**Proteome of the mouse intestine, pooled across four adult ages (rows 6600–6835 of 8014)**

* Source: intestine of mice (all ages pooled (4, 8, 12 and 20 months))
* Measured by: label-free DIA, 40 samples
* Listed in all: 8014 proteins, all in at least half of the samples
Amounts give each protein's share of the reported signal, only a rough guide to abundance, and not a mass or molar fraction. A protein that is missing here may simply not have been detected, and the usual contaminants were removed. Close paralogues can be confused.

* Uri1 (Unconventional prefoldin RPB5 interactor) [Q3TLD5]	3 ppm, seen in 31 of 40
* Ppm1e (Protein phosphatase 1E) [Q80TL0]	3 ppm
* Cd302 (CD302 antigen) [Q9DCG2]	3 ppm, seen in 38 of 40
* Gtpbp3 (5-taurinomethyluridine-[tRNA] synthase subunit GTPB3, mitochondrial) [Q923K4]	3 ppm
* Diaph3 (Protein diaphanous homolog 3) [Q9Z207]	3 ppm, seen in 34 of 40
* Myorg (Myogenesis-regulating glycosidase) [Q69ZQ1]	3 ppm
* Spon1 (Spondin-1) [Q8VCC9]	3 ppm
* Entpd3 (Ectonucleoside triphosphate diphosphohydrolase 3) [Q8BFW6]	3 ppm
* Srr (Serine racemase) [Q9QZX7]	3 ppm
* C5 (Complement C5) [P06684]	3 ppm
* Prorp (Mitochondrial ribonuclease P catalytic subunit) [Q8JZY4]	3 ppm, seen in 39 of 40
* Cnnm3 (Metal transporter CNNM3) [Q32NY4]	3 ppm
* Cyb5r4 (Cytochrome b5 reductase 4) [Q3TDX8]	3 ppm
* Gtf2h4 (General transcription factor IIH subunit 4) [O70422]	3 ppm, seen in 37 of 40
* P3h1 (Prolyl 3-hydroxylase 1) [Q3V1T4]	3 ppm
* Lratd2 (LRAT domain-containing 1) [D3YXJ5]	3 ppm
* Idua (Alpha-L-iduronidase) [P48441]	3 ppm
* Rgl2 (Ral guanine nucleotide dissociation stimulator-like 2) [Q61193]	3 ppm
* Gpn1 (GPN-loop GTPase 1) [Q8VCE2]	3 ppm, seen in 34 of 40
* Brd7 (Bromodomain-containing protein 7) [O88665]	3 ppm
* Ddx60 (DExD/H box helicase 60) [E9PZQ1]	3 ppm, seen in 37 of 40
* Proc (Vitamin K-dependent protein C) [P33587]	3 ppm
* Map3k7 (Mitogen-activated protein kinase kinase kinase 7) [Q62073]	3 ppm
* Gnl2 (Nucleolar GTP-binding protein 2) [Q99LH1]	3 ppm
* Lrrc25 (Leucine-rich repeat-containing protein 25) [Q8K1T1]	3 ppm
* Crbn (Protein cereblon) [Q8C7D2]	2.9 ppm
* Malrd1 (MAM and LDL-receptor class A domain-containing protein 1) [A2AJX4]	2.9 ppm, seen in 37 of 40
* Fam83g (Protein FAM83G) [Q5SWY7]	2.9 ppm, seen in 39 of 40
* Grem2 (Gremlin-2) [O88273]	2.9 ppm, seen in 33 of 40
* Ptprn2 (Receptor-type tyrosine-protein phosphatase N2) [P80560]	2.9 ppm
* Chd1 (Chromodomain-helicase-DNA-binding protein 1) [P40201]	2.9 ppm
* Kdf1 (Keratinocyte differentiation factor 1) [A2A9F4]	2.9 ppm
* Ccdc88c (Protein Daple) [Q6VGS5]	2.9 ppm
* Q80X32 (UPF0461 protein C5orf24 homolog)	2.9 ppm, seen in 30 of 40
* Meak7 (MTOR-associated protein MEAK7) [Q8K0P3]	2.9 ppm
* Ttyh3 (Protein tweety homolog 3) [Q6P5F7]	2.9 ppm
* Saraf (Store-operated calcium entry-associated regulatory factor) [Q8R3Q0]	2.9 ppm, seen in 39 of 40
* Mindy2 (Ubiquitin carboxyl-terminal hydrolase MINDY-2) [Q6PDI6]	2.9 ppm
* Mkln1 (Muskelin) [O89050]	2.9 ppm
* Cdh6 (Cadherin-6) [P97326]	2.9 ppm, seen in 39 of 40
* Dennd5b (DENN domain-containing protein 5B) [A2RSQ0]	2.9 ppm
* Igkv4-53 (Immunoglobulin kappa variable 4-53) [A0A075B677]	2.9 ppm
* Rab23 (Ras-related protein Rab-23) [P35288]	2.9 ppm, seen in 38 of 40
* Heatr6 (HEAT repeat-containing protein 6) [Q6P1G0]	2.9 ppm
* Igkv4-72 (Immunoglobulin kappa chain variable 4-72) [A0A0B4J1I4]	2.9 ppm, seen in 34 of 40
* Bcas3 (BCAS3 microtubule associated cell migration factor) [Q8CCN5]	2.9 ppm
* Adipor2 (Adiponectin receptor protein 2) [Q8BQS5]	2.9 ppm, seen in 36 of 40
* Pgs1 (CDP-diacylglycerol--glycerol-3-phosphate 3-phosphatidyltransferase, mitochondrial) [Q8BHF7]	2.9 ppm, seen in 32 of 40
* Noxa1 (NADPH oxidase activator 1) [Q8CJ00]	2.9 ppm, seen in 39 of 40
* Ikbke (Inhibitor of nuclear factor kappa-B kinase subunit epsilon) [Q9R0T8]	2.9 ppm, seen in 32 of 40
* Nsrp1 (Nuclear speckle splicing regulatory protein 1) [Q5NCR9]	2.9 ppm
* Slc9a6 (Sodium/hydrogen exchanger 6) [A1L3P4]	2.9 ppm, seen in 36 of 40
* Kif11 (Kinesin-like protein KIF11) [Q6P9P6]	2.9 ppm
* Cartpt (Cocaine- and amphetamine-regulated transcript protein) [P56388]	2.9 ppm
* Zc3h7b (Zinc finger CCCH type-containing 7B) [F8VPP8]	2.9 ppm
* Ankrd54 (Ankyrin repeat domain-containing protein 54) [Q91WK7]	2.9 ppm
* Glmn (Glomulin) [Q8BZM1]	2.9 ppm, seen in 39 of 40
* Mtss2 (Protein MTSS 2) [Q6P9S0]	2.9 ppm
* Cep170 (Centrosomal protein of 170 kDa) [Q6A065]	2.9 ppm
* Taf1 (Transcription initiation factor TFIID subunit 1) [Q80UV9]	2.9 ppm, seen in 38 of 40
* Chn2 (Chimaerin) [Q3V2R3]	2.9 ppm
* Spin1 (Spindlin-1) [Q61142]	2.9 ppm, seen in 32 of 40
* Pik3c2b (Phosphatidylinositol-4-phosphate 3-kinase) [E9QAN8]	2.9 ppm, seen in 38 of 40
* Myo5a (Unconventional myosin-Va) [Q99104]	2.9 ppm
* Alas1 (5-aminolevulinate synthase, non-specific, mitochondrial) [Q8VC19]	2.9 ppm, seen in 38 of 40
* Neo1 (Neogenin) [P97798]	2.9 ppm
* Arrb2 (Beta-arrestin-2) [Q91YI4]	2.9 ppm, seen in 37 of 40
* Ptn (Pleiotrophin) [P63089]	2.9 ppm, seen in 34 of 40
* Ano9 (Anoctamin-9) [P86044]	2.8 ppm, seen in 39 of 40
* Acap1 (Arf-GAP with coiled-coil, ANK repeat and PH domain-containing protein 1) [Q8K2H4]	2.8 ppm, seen in 32 of 40
* Sorcs2 (VPS10 domain-containing receptor SorCS2) [Q9EPR5]	2.8 ppm, seen in 37 of 40
* Ltbp2 (Latent-transforming growth factor beta-binding protein 2) [O08999]	2.8 ppm, seen in 39 of 40
* Glce (D-glucuronyl C5-epimerase) [Q9EPS3]	2.8 ppm
* Rtn2 (Reticulon-2) [O70622]	2.8 ppm, seen in 37 of 40
* Slc4a1 (Band 3 anion transport protein) [P04919]	2.8 ppm
* Tmem63b (Mechanosensitive cation channel TMEM63B) [Q3TWI9]	2.8 ppm, seen in 38 of 40
* Casc3 (Protein CASC3) [Q8K3W3]	2.8 ppm, seen in 39 of 40
* Cx3cl1 (Fractalkine) [O35188]	2.8 ppm
* Nars2 (Asparaginyl-tRNA synthetase) [Q8BGV0]	2.8 ppm, seen in 39 of 40
* Snx24 (Sorting nexin-24) [Q9CRB0]	2.8 ppm
* Reck (Reversion-inducing cysteine-rich protein with Kazal motifs) [Q9Z0J1]	2.8 ppm
* Wdr75 (WD repeat-containing protein 75) [Q3U821]	2.8 ppm, seen in 33 of 40
* Nol11 (Nucleolar protein 11) [Q8BJW5]	2.8 ppm
* Bmal1 (Basic helix-loop-helix ARNT-like protein 1) [Q9WTL8]	2.8 ppm, seen in 38 of 40
* Slc6a14 (Sodium- and chloride-dependent neutral and basic amino acid transporter B(0+)) [Q9JMA9]	2.8 ppm, seen in 24 of 40
* Eef1akmt1 (EEF1A lysine methyltransferase 1) [Q9CY45]	2.8 ppm, seen in 36 of 40
* Pdss2 (All trans-polyprenyl-diphosphate synthase PDSS2) [Q33DR3]	2.8 ppm, seen in 38 of 40
* Ttc33 (Tetratricopeptide repeat protein 33) [Q9D6K7]	2.8 ppm
* Mzt1 (Mitotic-spindle organizing protein 1) [Q8BUR9]	2.8 ppm, seen in 37 of 40
* Osbpl10 (Oxysterol-binding protein-related protein 10) [S4R1M9]	2.8 ppm
* Ifrd1 (Interferon-related developmental regulator 1) [P19182]	2.8 ppm, seen in 31 of 40
* Mon1a (Vacuolar fusion protein MON1 homolog A) [Q6PDG8]	2.8 ppm, seen in 34 of 40
* Npnt (Nephronectin) [Q91V88]	2.8 ppm
* Ephb3 (Ephrin type-B receptor 3) [P54754]	2.8 ppm, seen in 25 of 40
* Herc1 (HECT and RLD domain-containing E3 ubiquitin protein ligase family member 1) [E9PZP8]	2.8 ppm
* Ino80c (INO80 complex subunit C) [Q8BHA0]	2.8 ppm
* Lipt2 (Octanoyl-[acyl-carrier-protein]:protein N-octanoyltransferase LIPT2, mitochondrial) [Q9D009]	2.8 ppm
* Tada3 (Transcriptional adapter 3) [Q8R0L9]	2.8 ppm
* Tfb1m (Dimethyladenosine transferase 1, mitochondrial) [Q8JZM0]	2.8 ppm, seen in 39 of 40
* Vps39 (Vam6/Vps39-like protein) [Q8R5L3]	2.8 ppm, seen in 39 of 40
* Rab31 (Ras-related protein Rab-31) [Q921E2]	2.8 ppm, seen in 39 of 40
* Phrf1 (PHD and RING finger domain-containing protein 1) [A6H619]	2.8 ppm, seen in 32 of 40
* Riox1 (Ribosomal oxygenase 1) [Q9JJF3]	2.8 ppm
* Plekhf1 (Pleckstrin homology domain-containing family F member 1) [Q3TB82]	2.8 ppm, seen in 35 of 40
* Cacnb2 (Voltage-dependent L-type calcium channel subunit beta-2) [Q8CC27]	2.8 ppm
* Mink1 (Misshapen-like kinase 1) [Q9JM52]	2.8 ppm, seen in 38 of 40
* Uxs1 (UDP-glucuronic acid decarboxylase 1) [Q91XL3]	2.8 ppm, seen in 39 of 40
* Mul1 (Mitochondrial ubiquitin ligase activator of NFKB 1) [Q8VCM5]	2.8 ppm
* Fam83e (Protein FAM83E) [Q80XS7]	2.8 ppm
* Atf7ip (Activating transcription factor 7-interacting protein 1) [Q7TT18]	2.8 ppm, seen in 39 of 40
* Antkmt (Adenine nucleotide translocase lysine N-methyltransferase) [Q501J2]	2.8 ppm
* Dimt1 (Dimethyladenosine transferase) [Q9D0D4]	2.7 ppm, seen in 36 of 40
* Chd5 (Chromodomain-helicase-DNA-binding protein 5) [A2A8L1]	2.7 ppm
* Nt5dc3 (5'-nucleotidase domain-containing protein 3) [Q3UHB1]	2.7 ppm, seen in 30 of 40
* C4bpa (C4b-binding protein) [P08607]	2.7 ppm, seen in 32 of 40
* Slc23a2 (Solute carrier family 23 member 2) [Q9EPR4]	2.7 ppm, seen in 39 of 40
* Rex1bd (Required for excision 1-B domain-containing protein) [Q9CYZ6]	2.7 ppm
* Q3U6N9 (UPF0488 protein C8orf33 homolog)	2.7 ppm, seen in 39 of 40
* Hirip3 (HIRA-interacting protein 3) [Q8BLH7]	2.7 ppm, seen in 38 of 40
* Pla2g7 (Platelet-activating factor acetylhydrolase) [Q60963]	2.7 ppm, seen in 34 of 40
* Vps13d (Vacuolar protein sorting 13D) [B1ART1]	2.7 ppm
* Scrn3 (Secernin-3) [Q3TMH2]	2.7 ppm
* Thap11 (THAP domain-containing protein 11) [Q9JJD0]	2.7 ppm
* Sos1 (Son of sevenless homolog 1) [Q62245]	2.7 ppm
* Wdr91 (WD repeat-containing protein 91) [Q7TMQ7]	2.7 ppm
* Actn2 (Alpha-actinin-2) [Q9JI91]	2.7 ppm
* Homer2 (Homer protein homolog 2) [Q9QWW1]	2.7 ppm, seen in 31 of 40
* Slfn5 (Schlafen family member 5) [Q8CBA2]	2.7 ppm
* Ighv1-9 (Immunoglobulin heavy variable V1-9) [A0A0A6YW37]	2.7 ppm, seen in 36 of 40
* Fgf1 (Fibroblast growth factor 1) [P61148]	2.7 ppm, seen in 38 of 40
* Popdc1 (Popeye domain-containing protein 1) [Q9ES83]	2.7 ppm, seen in 28 of 40
* Polr1e (DNA-directed RNA polymerase I subunit RPA49) [Q8K202]	2.7 ppm
* Alg12 (Dol-P-Man:Man(7)GlcNAc(2)-PP-Dol alpha-1,6-mannosyltransferase) [Q8VDB2]	2.7 ppm, seen in 31 of 40
* Med24 (Mediator of RNA polymerase II transcription subunit 24) [Q99K74]	2.7 ppm
* Dph7 (Diphthine methyltransferase) [Q9CYU6]	2.7 ppm, seen in 33 of 40
* Themis2 (Protein THEMIS2) [Q91YX0]	2.7 ppm, seen in 39 of 40
* 4933434E20Rik (RIKEN cDNA 4933434E20 gene) [H7BX33]	2.7 ppm, seen in 39 of 40
* Epb41l5 (Band 4.1-like protein 5) [Q8BGS1]	2.7 ppm
* Smg6 (Telomerase-binding protein EST1A) [P61406]	2.7 ppm
* Usp38 (Ubiquitin carboxyl-terminal hydrolase 38) [Q8BW70]	2.7 ppm, seen in 38 of 40
* Aagab (Alpha- and gamma-adaptin-binding protein p34) [Q8R2R3]	2.7 ppm, seen in 39 of 40
* Wnk2 (Serine/threonine-protein kinase WNK2) [Q3UH66]	2.7 ppm
* Mb (Myoglobin) [P04247]	2.7 ppm, seen in 29 of 40
* Elovl6 (Very long chain fatty acid elongase 6) [Q920L5]	2.7 ppm, seen in 37 of 40
* St6gal1 (Beta-galactoside alpha-2,6-sialyltransferase 1) [Q64685]	2.7 ppm
* Hif1an (Hypoxia-inducible factor 1-alpha inhibitor) [Q8BLR9]	2.7 ppm, seen in 37 of 40
* Ap4b1 (AP-4 complex subunit beta-1) [Q9WV76]	2.7 ppm
* Gata6 (Transcription factor GATA-6) [Q61169]	2.7 ppm, seen in 38 of 40
* Xpc (DNA repair protein complementing XP-C cells homolog) [P51612]	2.7 ppm, seen in 38 of 40
* B4galt4 (Beta-1,4-galactosyltransferase 4) [Q9JJ04]	2.7 ppm, seen in 35 of 40
* Chtf18 (Chromosome transmission fidelity protein 18 homolog) [Q8BIW9]	2.7 ppm, seen in 39 of 40
* Rragd (Ras-related GTP-binding protein D) [Q7TT45]	2.6 ppm, seen in 36 of 40
* Cdkn2b (Cyclin-dependent kinase 4 inhibitor B) [P55271]	2.6 ppm, seen in 39 of 40
* Zyg11b (Protein zyg-11 homolog B) [Q3UFS0]	2.6 ppm
* Ankrd50 (Ankyrin repeat domain 50) [F7BE84]	2.6 ppm, seen in 34 of 40
* Gemin6 (Gem-associated protein 6) [Q9CX53]	2.6 ppm, seen in 38 of 40
* Pomgnt2 (Protein O-linked-mannose beta-1,4-N-acetylglucosaminyltransferase 2) [Q8BW41]	2.6 ppm, seen in 27 of 40
* Dhx8 (ATP-dependent RNA helicase DHX8) [A2A4P0]	2.6 ppm, seen in 39 of 40
* Desi1 (Desumoylating isopeptidase 1) [Q9CQT7]	2.6 ppm
* Wdr20 (WD repeat-containing protein 20) [Q3UWE6]	2.6 ppm, seen in 31 of 40
* Itgb7 (Integrin beta-7) [P26011]	2.6 ppm
* Golm2 (Protein GOLM2) [Q6P2L7]	2.6 ppm, seen in 34 of 40
* L3hypdh (Trans-L-3-hydroxyproline dehydratase) [Q9CXA2]	2.6 ppm, seen in 33 of 40
* Ncor2 (Nuclear receptor corepressor 2) [Q9WU42]	2.6 ppm
* Spats2l (SPATS2-like protein) [Q91WJ7]	2.6 ppm, seen in 33 of 40
* Trim36 (E3 ubiquitin-protein ligase Trim36) [Q80WG7]	2.6 ppm
* Kifc1 (Kinesin-like protein KIFC1) [Q9QWT9]	2.6 ppm
* Agr3 (Anterior gradient protein 3) [Q8R3W7]	2.6 ppm, seen in 38 of 40
* D3Ertd751e (UPF0462 protein C4orf33 homolog) [Q8BGN2]	2.6 ppm, seen in 28 of 40
* Vmac (Vimentin-type intermediate filament-associated coiled-coil protein) [Q8BP01]	2.6 ppm
* Ncapd3 (Condensin-2 complex subunit D3) [Q6ZQK0]	2.6 ppm
* Tm6sf1 (Transmembrane 6 superfamily member 1) [P58749]	2.6 ppm, seen in 30 of 40
* Ano1 (Anoctamin-1) [Q8BHY3]	2.6 ppm, seen in 39 of 40
* Junb (Transcription factor JunB) [P09450]	2.6 ppm, seen in 39 of 40
* Mt3 (Metallothionein-3) [P28184]	2.6 ppm, seen in 28 of 40
* Lpcat1 (Lysophosphatidylcholine acyltransferase 1) [Q3TFD2]	2.6 ppm, seen in 37 of 40
* Mterf2 (Transcription termination factor 2, mitochondrial) [Q8BKY8]	2.6 ppm
* Atg4a (Cysteine protease ATG4A) [Q8C9S8]	2.6 ppm
* Obscn (Obscurin) [A2AAJ9]	2.6 ppm
* Nsmce1 (Non-structural maintenance of chromosomes element 1 homolog) [Q9D720]	2.6 ppm
* RO60 (RNA-binding protein Ro60) [O08848]	2.6 ppm, seen in 39 of 40
* Ppp1r16a (Protein phosphatase 1 regulatory subunit 16A) [Q923M0]	2.6 ppm, seen in 33 of 40
* Tspan7 (Tetraspanin-7) [Q62283]	2.6 ppm, seen in 39 of 40
* Irs2 (Insulin receptor substrate 2) [P81122]	2.6 ppm
* Zdhhc21 (Palmitoyltransferase ZDHHC21) [Q9D270]	2.6 ppm
* Ms4a10 (Membrane-spanning 4-domains subfamily A member 10) [Q99N03]	2.6 ppm, seen in 32 of 40
* Ehmt1 (Histone-lysine N-methyltransferase EHMT1) [Q5DW34]	2.6 ppm
* Crtc3 (CREB-regulated transcription coactivator 3) [Q91X84]	2.6 ppm, seen in 34 of 40
* Clmp (CXADR-like membrane protein) [Q8R373]	2.6 ppm, seen in 38 of 40
* Smim26 (Gene model 561, (NCBI)) [Q3V460]	2.6 ppm, seen in 39 of 40
* Bltp2 (Bridge-like lipid transfer protein family member 2) [Q5SYL3]	2.5 ppm, seen in 34 of 40
* Cd1d1 (Antigen-presenting glycoprotein CD1d1) [P11609]	2.5 ppm
* Tmem259 (Membralin) [Q8CIV2]	2.5 ppm
* Bcl9 (B-cell CLL/lymphoma 9 protein) [Q9D219]	2.5 ppm
* Cdc42ep3 (Cdc42 effector protein 3) [Q9CQC5]	2.5 ppm, seen in 36 of 40
* Foxp4 (Forkhead box protein P4) [Q9DBY0]	2.5 ppm
* Abhd17c (Alpha/beta hydrolase domain-containing protein 17C) [Q8VCV1]	2.5 ppm
* Tdp2 (Tyrosyl-DNA phosphodiesterase 2) [Q9JJX7]	2.5 ppm
* Mettl2 (tRNA N(3)-cytidine methyltransferase METTL2) [Q8BMK1]	2.5 ppm
* Tlcd4 (TLC domain-containing protein 4) [Q8CGF5]	2.5 ppm
* Pmf1 (Polyamine-modulated factor 1) [Q9CPV5]	2.5 ppm
* Antxr1 (Anthrax toxin receptor 1) [Q9CZ52]	2.5 ppm, seen in 36 of 40
* Adra2a (Alpha-2A adrenergic receptor) [Q01338]	2.5 ppm, seen in 35 of 40
* Tysnd1 (Peroxisomal leader peptide-processing protease) [Q9DBA6]	2.5 ppm
* Arhgef17 (Rho guanine nucleotide exchange factor 17) [Q80U35]	2.5 ppm, seen in 38 of 40
* C1qa (Complement C1q subcomponent subunit A) [P98086]	2.5 ppm, seen in 38 of 40
* Creb3l3 (Cyclic AMP-responsive element-binding protein 3-like protein 3) [Q91XE9]	2.5 ppm, seen in 38 of 40
* Lrch3 (DISP complex protein LRCH3) [Q8BVU0]	2.5 ppm, seen in 39 of 40
* Rabepk (Rab9 effector protein with kelch motifs) [Q8VCH5]	2.5 ppm, seen in 33 of 40
* Isg20 (Interferon-stimulated gene 20 kDa protein) [Q9JL16]	2.5 ppm
* Tbc1d4 (TBC1 domain family member 4) [Q8BYJ6]	2.5 ppm, seen in 39 of 40
* Ern2 (Serine/threonine-protein kinase/endoribonuclease IRE2) [Q9Z2E3]	2.5 ppm
* Cyct (Cytochrome c, testis-specific) [P00015]	2.5 ppm
* Cd180 (CD180 antigen) [Q62192]	2.5 ppm
* Echdc3 (Enoyl-CoA hydratase domain-containing protein 3, mitochondrial) [Q9D7J9]	2.5 ppm, seen in 39 of 40
* Pias1 (E3 SUMO-protein ligase PIAS1) [O88907]	2.5 ppm
* Map4k5 (Mitogen-activated protein kinase kinase kinase kinase 5) [Q8BPM2]	2.5 ppm, seen in 35 of 40
* Pex13 (Peroxisomal membrane protein PEX13) [Q9D0K1]	2.5 ppm
* Ghdc (GH3 domain-containing protein) [Q99J23]	2.5 ppm
* Ufsp1 (Ufm1-specific protease 1) [Q9CZP0]	2.5 ppm, seen in 36 of 40
* Gemin4 (Gem (Nuclear organelle) associated protein 4) [Q6P6L6]	2.5 ppm
* Ppp1r9a (Protein phosphatase 1, regulatory subunit 9A) [H3BJD0]	2.5 ppm, seen in 32 of 40
* Ganc (Neutral alpha-glucosidase C) [Q8BVW0]	2.5 ppm
* Rbm33 (RNA-binding protein 33) [Q9CXK9]	2.5 ppm, seen in 38 of 40
* Snip1 (Smad nuclear-interacting protein 1) [Q8BIZ6]	2.5 ppm, seen in 37 of 40
* Bnip3l (BCL2/adenovirus E1B 19 kDa protein-interacting protein 3-like) [Q9Z2F7]	2.5 ppm
* Smarcad1 (SWI/SNF-related matrix-associated actin-dependent regulator of chromatin subfamily A containing DEAD/H box 1) [Q04692]	2.5 ppm
* Gpbp1l1 (Vasculin-like protein 1) [Q6NZP2]	2.5 ppm
* Dolk (Dolichol kinase) [Q8R2Y3]	2.5 ppm
* Atxn3 (Ataxin-3) [Q9CVD2]	2.5 ppm, seen in 36 of 40
* Trmu (Mitochondrial tRNA-specific 2-thiouridylase 1) [Q9DAT5]	2.5 ppm
* Letmd1 (LETM1 domain-containing protein 1) [Q924L1]	2.4 ppm, seen in 35 of 40
* Tmem164 (Transmembrane protein 164) [Q6PHN7]	2.4 ppm, seen in 39 of 40
* Hebp1 (Heme-binding protein 1) [Q9R257]	2.4 ppm
* 3110082I17Rik (RIKEN cDNA 3110082I17 gene) [A0A0G2JEY4]	2.4 ppm
* Eeig1 (Early estrogen-induced gene 1 protein) [Q78T81]	2.4 ppm, seen in 33 of 40